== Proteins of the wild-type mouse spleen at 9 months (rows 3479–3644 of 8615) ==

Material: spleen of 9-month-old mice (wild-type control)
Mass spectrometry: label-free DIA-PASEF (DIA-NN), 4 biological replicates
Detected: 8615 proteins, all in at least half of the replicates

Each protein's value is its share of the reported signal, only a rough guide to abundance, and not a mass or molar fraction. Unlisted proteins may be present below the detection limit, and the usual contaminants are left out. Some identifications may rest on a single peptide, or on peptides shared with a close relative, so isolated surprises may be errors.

{"Gene": "Mrpl40", "Name": "Large ribosomal subunit protein mL40", "Amount (ppm)": 34, "Found in": "4/4"}
{"Gene": "Acss3", "Name": "Acyl-CoA synthetase short-chain family member 3, mitochondrial", "Amount (ppm)": 34, "Found in": "4/4"}
{"Gene": "Cand2", "Name": "Cullin-associated NEDD8-dissociated protein 2", "Amount (ppm)": 34, "Found in": "4/4"}
{"Gene": "Nsdhl", "Name": "Sterol-4-alpha-carboxylate 3-dehydrogenase, decarboxylating", "Amount (ppm)": 34, "Found in": "4/4"}
{"Gene": "Rasa1", "Name": "Ras GTPase-activating protein 1", "Amount (ppm)": 34, "Found in": "4/4"}
{"Gene": "Ago1", "Name": "Protein argonaute-1", "Amount (ppm)": 34, "Found in": "4/4"}
{"Gene": "Snf8", "Name": "Vacuolar-sorting protein SNF8", "Amount (ppm)": 34, "Found in": "4/4"}
{"Gene": "Afm", "Name": "Afamin", "Amount (ppm)": 34, "Found in": "4/4"}
{"Gene": "Sult2a8", "Name": "Sulfotransferase 2A8", "Amount (ppm)": 34, "Found in": "4/4"}
{"Gene": "Lamtor5", "Name": "Ragulator complex protein LAMTOR5", "Amount (ppm)": 34, "Found in": "4/4"}
{"Gene": "Dnajc24", "Name": "DnaJ homolog subfamily C member 24", "Amount (ppm)": 34, "Found in": "4/4"}
{"Gene": "Cenpv", "Name": "Centromere protein V", "Amount (ppm)": 34, "Found in": "4/4"}
{"Gene": "Nrbp1", "Name": "Nuclear receptor-binding protein", "Amount (ppm)": 34, "Found in": "4/4"}
{"Gene": "Ndufaf7", "Name": "Protein arginine methyltransferase NDUFAF7, mitochondrial", "Amount (ppm)": 34, "Found in": "4/4"}
{"Gene": "Cr2", "Name": "Complement receptor type 2", "Amount (ppm)": 34, "Found in": "4/4"}
{"Gene": "Ikbkg", "Name": "NF-kappa-B essential modulator", "Amount (ppm)": 34, "Found in": "4/4"}
{"Gene": "Raph1", "Name": "Ras association (RalGDS/AF-6) and pleckstrin homology domains 1", "Amount (ppm)": 34, "Found in": "4/4"}
{"Gene": "Ate1", "Name": "Arginyl-tRNA--protein transferase 1", "Amount (ppm)": 34, "Found in": "4/4"}
{"Gene": "Ido2", "Name": "Indoleamine 2,3-dioxygenase 2", "Amount (ppm)": 34, "Found in": "4/4"}
{"Gene": "Tsc22d1", "Name": "TSC22 domain family protein 1", "Amount (ppm)": 34, "Found in": "4/4"}
{"Gene": "Pilra", "Name": "Paired immunoglobulin-like type 2 receptor alpha", "Amount (ppm)": 34, "Found in": "4/4"}
{"Gene": "Cdk2", "Name": "Cyclin-dependent kinase 2", "Amount (ppm)": 34, "Found in": "4/4"}
{"Gene": "Mtss1", "Name": "Protein MTSS 1", "Amount (ppm)": 34, "Found in": "4/4"}
{"Gene": "Bnip3l", "Name": "BCL2/adenovirus E1B 19 kDa protein-interacting protein 3-like", "Amount (ppm)": 34, "Found in": "4/4"}
{"Gene": "Ighv6-3", "Name": "Immunoglobulin heavy variable 6-3", "Amount (ppm)": 34, "Found in": "4/4"}
{"Gene": "Glmp", "Name": "Glycosylated lysosomal membrane protein", "Amount (ppm)": 34, "Found in": "4/4"}
{"Gene": "Pak1ip1", "Name": "p21-activated protein kinase-interacting protein 1", "Amount (ppm)": 34, "Found in": "4/4"}
{"Gene": "Hopx", "Name": "Homeodomain-only protein", "Amount (ppm)": 34, "Found in": "4/4"}
{"Gene": "Rnf181", "Name": "E3 ubiquitin-protein ligase RNF181", "Amount (ppm)": 34, "Found in": "4/4"}
{"Gene": "Nup58", "Name": "Nucleoporin p58/p45", "Amount (ppm)": 34, "Found in": "4/4"}
{"Gene": "Znf593", "Name": "Zinc finger protein 593", "Amount (ppm)": 34, "Found in": "4/4"}
{"Gene": "Hspbp1", "Name": "Hsp70-binding protein 1", "Amount (ppm)": 34, "Found in": "4/4"}
{"Gene": "Emc3", "Name": "ER membrane protein complex subunit 3", "Amount (ppm)": 34, "Found in": "4/4"}
{"Gene": "Sdhaf4", "Name": "Succinate dehydrogenase assembly factor 4, mitochondrial", "Amount (ppm)": 34, "Found in": "4/4"}
{"Gene": "Gtf3c1", "Name": "General transcription factor 3C polypeptide 1", "Amount (ppm)": 34, "Found in": "4/4"}
{"Gene": "Mob2", "Name": "MOB kinase activator 2", "Amount (ppm)": 34, "Found in": "4/4"}
{"Gene": "Mrps9", "Name": "Small ribosomal subunit protein uS9m", "Amount (ppm)": 34, "Found in": "4/4"}
{"Gene": "Selenoo", "Name": "Protein adenylyltransferase SelO, mitochondrial", "Amount (ppm)": 34, "Found in": "4/4"}
{"Gene": "Fam98b", "Name": "Protein FAM98B", "Amount (ppm)": 34, "Found in": "4/4"}
{"Gene": "Sirt5", "Name": "NAD-dependent protein deacylase sirtuin-5, mitochondrial", "Amount (ppm)": 34, "Found in": "4/4"}
{"Gene": "Rrp15", "Name": "RRP15-like protein", "Amount (ppm)": 34, "Found in": "4/4"}
{"Gene": "Lmf1", "Name": "Lipase maturation factor 1", "Amount (ppm)": 34, "Found in": "4/4"}
{"Gene": "Atp6v0a1", "Name": "V-type proton ATPase 116 kDa subunit a 1", "Amount (ppm)": 34, "Found in": "4/4"}
{"Gene": "Ifitm3", "Name": "Interferon-induced transmembrane protein 3", "Amount (ppm)": 34, "Found in": "4/4"}
{"Gene": "Msrb3", "Name": "Methionine-R-sulfoxide reductase B3, mitochondrial", "Amount (ppm)": 34, "Found in": "4/4"}
{"Gene": "Eps8", "Name": "Epidermal growth factor receptor kinase substrate 8", "Amount (ppm)": 34, "Found in": "4/4"}
{"Gene": "Adap2", "Name": "Arf-GAP with dual PH domain-containing protein 2", "Amount (ppm)": 34, "Found in": "4/4"}
{"Gene": "Ndufaf1", "Name": "Complex I intermediate-associated protein 30, mitochondrial", "Amount (ppm)": 34, "Found in": "4/4"}
{"Gene": "Pelp1", "Name": "Proline-, glutamic acid- and leucine-rich protein 1", "Amount (ppm)": 33, "Found in": "4/4"}
{"Gene": "Srpk1", "Name": "SRSF protein kinase 1", "Amount (ppm)": 33, "Found in": "4/4"}
{"Gene": "Plekha2", "Name": "Pleckstrin homology domain-containing family A member 2", "Amount (ppm)": 33, "Found in": "4/4"}
{"Gene": "Arpin", "Name": "Arpin", "Amount (ppm)": 33, "Found in": "4/4"}
{"Gene": "Nelfe", "Name": "Negative elongation factor E", "Amount (ppm)": 33, "Found in": "4/4"}
{"Gene": "Enpp4", "Name": "Bis(5'-adenosyl)-triphosphatase enpp4", "Amount (ppm)": 33, "Found in": "4/4"}
{"Gene": "Serinc3", "Name": "Serine incorporator 3", "Amount (ppm)": 33, "Found in": "4/4"}
{"Gene": "Atp5f1d", "Name": "ATP synthase F(1) complex subunit delta, mitochondrial", "Amount (ppm)": 33, "Found in": "4/4"}
{"Gene": "Mmp8", "Name": "Neutrophil collagenase", "Amount (ppm)": 33, "Found in": "4/4"}
{"Gene": "Zbtb8os", "Name": "Protein archease", "Amount (ppm)": 33, "Found in": "4/4"}
{"Gene": "Ptpre", "Name": "Receptor-type tyrosine-protein phosphatase epsilon", "Amount (ppm)": 33, "Found in": "4/4"}
{"Gene": "Gm4952", "Name": "Glycine N-acyltransferase-like protein", "Amount (ppm)": 33, "Found in": "3/4"}
{"Gene": "Men1", "Name": "Menin", "Amount (ppm)": 33, "Found in": "4/4"}
{"Gene": "Ep300", "Name": "Histone acetyltransferase p300", "Amount (ppm)": 33, "Found in": "4/4"}
{"Gene": "Akap9", "Name": "A-kinase anchor protein 9", "Amount (ppm)": 33, "Found in": "4/4"}
{"Gene": "Lonp2", "Name": "Lon protease homolog 2, peroxisomal", "Amount (ppm)": 33, "Found in": "4/4"}
{"Gene": "Cdk13", "Name": "Cyclin-dependent kinase 13", "Amount (ppm)": 33, "Found in": "4/4"}
{"Gene": "Itga9", "Name": "Integrin alpha-9", "Amount (ppm)": 33, "Found in": "4/4"}
{"Gene": "Bcap29", "Name": "B-cell receptor-associated protein 29", "Amount (ppm)": 33, "Found in": "4/4"}
{"Gene": "Srsf4", "Name": "Serine/arginine-rich splicing factor 4", "Amount (ppm)": 33, "Found in": "4/4"}
{"Gene": "Hdhd5", "Name": "Haloacid dehalogenase-like hydrolase domain-containing 5", "Amount (ppm)": 33, "Found in": "4/4"}
{"Gene": "Abcg3", "Name": "ATP-binding cassette sub-family G member 3", "Amount (ppm)": 33, "Found in": "4/4"}
{"Gene": "Atp6v1d", "Name": "V-type proton ATPase subunit D", "Amount (ppm)": 33, "Found in": "4/4"}
{"Gene": "Anks1a", "Name": "Ankyrin repeat and SAM domain-containing protein 1A", "Amount (ppm)": 33, "Found in": "4/4"}
{"Gene": "Rabep1", "Name": "Rab GTPase-binding effector protein 1", "Amount (ppm)": 33, "Found in": "4/4"}
{"Gene": "Pde3a", "Name": "cGMP-inhibited 3',5'-cyclic phosphodiesterase 3A", "Amount (ppm)": 33, "Found in": "4/4"}
{"Gene": "Smpdl3a", "Name": "Cyclic GMP-AMP phosphodiesterase SMPDL3A", "Amount (ppm)": 33, "Found in": "4/4"}
{"Gene": "Sdf4", "Name": "45 kDa calcium-binding protein", "Amount (ppm)": 33, "Found in": "4/4"}
{"Gene": "Ambp", "Name": "Protein AMBP", "Amount (ppm)": 33, "Found in": "4/4"}
{"Gene": "Ddx27", "Name": "Probable ATP-dependent RNA helicase DDX27", "Amount (ppm)": 33, "Found in": "4/4"}
{"Gene": "Utp14a", "Name": "U3 small nucleolar RNA-associated protein 14 homolog A", "Amount (ppm)": 33, "Found in": "4/4"}
{"Gene": "Bud31", "Name": "Protein BUD31 homolog", "Amount (ppm)": 33, "Found in": "4/4"}
{"Gene": "Cdc42ep1", "Name": "Cdc42 effector protein 1", "Amount (ppm)": 33, "Found in": "4/4"}
{"Gene": "Dcp1a", "Name": "mRNA-decapping enzyme 1A", "Amount (ppm)": 33, "Found in": "4/4"}
{"Gene": "Cbr2", "Name": "Carbonyl reductase [NADPH] 2", "Amount (ppm)": 33, "Found in": "4/4"}
{"Gene": "Clp1", "Name": "Polyribonucleotide 5'-hydroxyl-kinase Clp1", "Amount (ppm)": 33, "Found in": "4/4"}
{"Gene": "Phf20l1", "Name": "PHD finger protein 20-like protein 1", "Amount (ppm)": 33, "Found in": "3/4"}
{"Gene": "Eml1", "Name": "Echinoderm microtubule-associated protein-like 1", "Amount (ppm)": 33, "Found in": "4/4"}
{"Gene": "Ly75", "Name": "Lymphocyte antigen 75", "Amount (ppm)": 33, "Found in": "4/4"}
{"Gene": "Ubqln4", "Name": "Ubiquilin-4", "Amount (ppm)": 33, "Found in": "4/4"}
{"Gene": "Las1l", "Name": "Ribosomal biogenesis protein LAS1L", "Amount (ppm)": 33, "Found in": "4/4"}
{"Gene": "Vps13d", "Name": "Vacuolar protein sorting 13D", "Amount (ppm)": 33, "Found in": "4/4"}
{"Gene": "Eif2d", "Name": "Eukaryotic translation initiation factor 2D", "Amount (ppm)": 33, "Found in": "4/4"}
{"Gene": "Odr4", "Name": "Protein odr-4 homolog", "Amount (ppm)": 33, "Found in": "4/4"}
{"Gene": "Fhit", "Name": "Bis(5'-adenosyl)-triphosphatase", "Amount (ppm)": 33, "Found in": "4/4"}
{"Gene": "Trp53i11", "Name": "Tumor protein p53-inducible protein 11", "Amount (ppm)": 33, "Found in": "4/4"}
{"Gene": "Gpalpp1", "Name": "GPALPP motifs-containing protein 1", "Amount (ppm)": 33, "Found in": "4/4"}
{"Gene": "Hectd3", "Name": "E3 ubiquitin-protein ligase HECTD3", "Amount (ppm)": 33, "Found in": "4/4"}
{"Gene": "Synm", "Name": "Synemin", "Amount (ppm)": 33, "Found in": "4/4"}
{"Gene": "Alg2", "Name": "Alpha-1,3/1,6-mannosyltransferase ALG2", "Amount (ppm)": 33, "Found in": "4/4"}
{"Gene": "Atp5mj", "Name": "ATP synthase F(0) complex subunit j, mitochondrial", "Amount (ppm)": 33, "Found in": "4/4"}
{"Gene": "Selenot", "Name": "Thioredoxin reductase-like selenoprotein T", "Amount (ppm)": 33, "Found in": "4/4"}
{"Gene": "Rrs1", "Name": "Ribosome biogenesis regulatory protein homolog", "Amount (ppm)": 32, "Found in": "4/4"}
{"Gene": "Fli1", "Name": "Friend leukemia integration 1 transcription factor", "Amount (ppm)": 32, "Found in": "4/4"}
{"Gene": "Rnaseh2b", "Name": "Ribonuclease H2 subunit B", "Amount (ppm)": 32, "Found in": "4/4"}
{"Gene": "Mthfs", "Name": "5-formyltetrahydrofolate cyclo-ligase", "Amount (ppm)": 32, "Found in": "4/4"}
{"Gene": "Pon1", "Name": "Serum paraoxonase/arylesterase 1", "Amount (ppm)": 32, "Found in": "4/4"}
{"Gene": "Pcnt", "Name": "Pericentrin", "Amount (ppm)": 32, "Found in": "4/4"}
{"Gene": "Tapbpl", "Name": "Tapasin-related protein", "Amount (ppm)": 32, "Found in": "4/4"}
{"Gene": "Tbc1d22a", "Name": "TBC1 domain family member 22A", "Amount (ppm)": 32, "Found in": "4/4"}
{"Gene": "Gfer", "Name": "FAD-linked sulfhydryl oxidase ALR", "Amount (ppm)": 32, "Found in": "4/4"}
{"Gene": "Slc12a2", "Name": "Solute carrier family 12 member 2", "Amount (ppm)": 32, "Found in": "4/4"}
{"Gene": "Rtf1", "Name": "RNA polymerase-associated protein RTF1 homolog", "Amount (ppm)": 32, "Found in": "4/4"}
{"Gene": "Gng10", "Name": "Guanine nucleotide-binding protein G(I)/G(S)/G(O) subunit gamma-10", "Amount (ppm)": 32, "Found in": "4/4"}
{"Gene": "Champ1", "Name": "Chromosome alignment-maintaining phosphoprotein 1", "Amount (ppm)": 32, "Found in": "4/4"}
{"Gene": "Mtmr1", "Name": "Phosphatidylinositol-3-phosphate phosphatase MTMR1", "Amount (ppm)": 32, "Found in": "4/4"}
{"Gene": "Dpep1", "Name": "Dipeptidase 1", "Amount (ppm)": 32, "Found in": "4/4"}
{"Gene": "Acsl4", "Name": "Long-chain-fatty-acid--CoA ligase 4", "Amount (ppm)": 32, "Found in": "4/4"}
{"Gene": "Ttc39b", "Name": "Tetratricopeptide repeat protein 39B", "Amount (ppm)": 32, "Found in": "4/4"}
{"Gene": "Stam", "Name": "Signal transducing adapter molecule 1", "Amount (ppm)": 32, "Found in": "4/4"}
{"Gene": "Paf1", "Name": "RNA polymerase II-associated factor 1 homolog", "Amount (ppm)": 32, "Found in": "4/4"}
{"Gene": "Rnaseh2c", "Name": "Ribonuclease H2 subunit C", "Amount (ppm)": 32, "Found in": "4/4"}
{"Gene": "Vwa1", "Name": "von Willebrand factor A domain-containing protein 1", "Amount (ppm)": 32, "Found in": "4/4"}
{"Gene": "Utp18", "Name": "U3 small nucleolar RNA-associated protein 18 homolog", "Amount (ppm)": 32, "Found in": "4/4"}
{"Gene": "Dhx16", "Name": "Pre-mRNA-splicing factor ATP-dependent RNA helicase DHX16", "Amount (ppm)": 32, "Found in": "4/4"}
{"Gene": "Rtn1", "Name": "Reticulon-1", "Amount (ppm)": 32, "Found in": "4/4"}
{"Gene": "Rrm2", "Name": "Ribonucleoside-diphosphate reductase subunit M2", "Amount (ppm)": 32, "Found in": "4/4"}
{"Gene": "Cdk6", "Name": "Cyclin-dependent kinase 6", "Amount (ppm)": 32, "Found in": "4/4"}
{"Gene": "Cbr4", "Name": "3-oxoacyl-[acyl-carrier-protein] reductase", "Amount (ppm)": 32, "Found in": "4/4"}
{"Gene": "Mipep", "Name": "Mitochondrial intermediate peptidase", "Amount (ppm)": 32, "Found in": "4/4"}
{"Gene": "Itgb5", "Name": "Integrin beta-5", "Amount (ppm)": 32, "Found in": "4/4"}
{"Gene": "Enah", "Name": "Protein enabled homolog", "Amount (ppm)": 32, "Found in": "4/4"}
{"Gene": "Pithd1", "Name": "PITH domain-containing protein 1", "Amount (ppm)": 32, "Found in": "4/4"}
{"Gene": "Rmdn1", "Name": "Regulator of microtubule dynamics protein 1", "Amount (ppm)": 32, "Found in": "4/4"}
{"Gene": "Stap1", "Name": "Signal-transducing adaptor protein 1", "Amount (ppm)": 32, "Found in": "4/4"}
{"Gene": "Itm2b", "Name": "Integral membrane protein 2B", "Amount (ppm)": 32, "Found in": "4/4"}
{"Gene": "Eef2k", "Name": "Eukaryotic elongation factor 2 kinase", "Amount (ppm)": 32, "Found in": "4/4"}
{"Gene": "Ppfia1", "Name": "Ppfia1 protein", "Amount (ppm)": 32, "Found in": "4/4"}
{"Gene": "Ash2l", "Name": "Set1/Ash2 histone methyltransferase complex subunit ASH2", "Amount (ppm)": 32, "Found in": "4/4"}
{"Gene": "Avl9", "Name": "Late secretory pathway protein AVL9 homolog", "Amount (ppm)": 32, "Found in": "4/4"}
{"Gene": "Cnpy4", "Name": "Protein canopy homolog 4", "Amount (ppm)": 32, "Found in": "4/4"}
{"Gene": "Il4i1", "Name": "L-amino-acid oxidase", "Amount (ppm)": 32, "Found in": "4/4"}
{"Gene": "Lmo7", "Name": "LIM domain only 7", "Amount (ppm)": 32, "Found in": "4/4"}
{"Gene": "Atg5", "Name": "Autophagy protein 5", "Amount (ppm)": 32, "Found in": "4/4"}
{"Gene": "Ciao3", "Name": "Cytosolic iron-sulfur assembly component 3", "Amount (ppm)": 32, "Found in": "4/4"}
{"Gene": "Pipox", "Name": "Peroxisomal sarcosine oxidase", "Amount (ppm)": 32, "Found in": "4/4"}
{"Gene": "Mrpl47", "Name": "Large ribosomal subunit protein uL29m", "Amount (ppm)": 32, "Found in": "4/4"}
{"Gene": "Mtatp8", "Name": "ATP synthase F(0) complex subunit 8", "Amount (ppm)": 32, "Found in": "4/4"}
{"Gene": "Alg5", "Name": "Dolichyl-phosphate beta-glucosyltransferase", "Amount (ppm)": 32, "Found in": "4/4"}
{"Gene": "Dtna", "Name": "Dystrobrevin alpha", "Amount (ppm)": 32, "Found in": "4/4"}
{"Gene": "Asf1a", "Name": "Histone chaperone ASF1A", "Amount (ppm)": 32, "Found in": "4/4"}
{"Gene": "Tmem65", "Name": "Transmembrane protein 65", "Amount (ppm)": 32, "Found in": "4/4"}
{"Gene": "Csnk2a2", "Name": "Casein kinase II subunit alpha'", "Amount (ppm)": 32, "Found in": "4/4"}
{"Gene": "Wapl", "Name": "Wings apart-like protein homolog", "Amount (ppm)": 32, "Found in": "4/4"}
{"Gene": "Snrpf", "Name": "Small nuclear ribonucleoprotein F", "Amount (ppm)": 32, "Found in": "4/4"}
{"Gene": "Gpcpd1", "Name": "Glycerophosphocholine phosphodiesterase GPCPD1", "Amount (ppm)": 32, "Found in": "4/4"}
{"Gene": "Gpkow", "Name": "G-patch domain and KOW motifs-containing protein", "Amount (ppm)": 32, "Found in": "4/4"}
{"Gene": "Mrpl17", "Name": "Large ribosomal subunit protein bL17m", "Amount (ppm)": 32, "Found in": "4/4"}
{"Gene": "Pus10", "Name": "tRNA pseudouridine synthase Pus10", "Amount (ppm)": 32, "Found in": "4/4"}
{"Gene": "Seh1l", "Name": "Nucleoporin SEH1", "Amount (ppm)": 32, "Found in": "4/4"}
{"Gene": "H2-DMa", "Name": "H2-M alpha chain", "Amount (ppm)": 32, "Found in": "4/4"}
{"Gene": "Arhgap9", "Name": "ArhGAP9", "Amount (ppm)": 32, "Found in": "4/4"}
{"Gene": "Pgghg", "Name": "Protein-glucosylgalactosylhydroxylysine glucosidase", "Amount (ppm)": 31, "Found in": "4/4"}
{"Gene": "Denr", "Name": "Density-regulated protein", "Amount (ppm)": 31, "Found in": "4/4"}
{"Gene": "Cst3", "Name": "Cystatin-C", "Amount (ppm)": 31, "Found in": "4/4"}
{"Gene": "Mrpl4", "Name": "Large ribosomal subunit protein uL4m", "Amount (ppm)": 31, "Found in": "4/4"}
{"Gene": "Dhcr24", "Name": "Delta(24)-sterol reductase", "Amount (ppm)": 31, "Found in": "4/4"}
{"Gene": "Ube2q1", "Name": "Ubiquitin-conjugating enzyme E2 Q1", "Amount (ppm)": 31, "Found in": "4/4"}